Title: DLG4 (Discs large MAGUK scaffold protein 4) in Macaca fascicularis [A0A2K5V1K3]

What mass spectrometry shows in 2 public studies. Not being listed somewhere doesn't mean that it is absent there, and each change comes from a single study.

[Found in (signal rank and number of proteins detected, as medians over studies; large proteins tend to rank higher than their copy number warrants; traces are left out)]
  cerebral cortex	rank 220 of 5300 (1 study)
  spinal cord	rank 1100 of 5200 (1 study)

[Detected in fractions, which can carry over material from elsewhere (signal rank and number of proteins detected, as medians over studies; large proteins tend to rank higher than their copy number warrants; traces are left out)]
  cerebral cortex, synaptosomes	rank 400 of 7900 (1 study)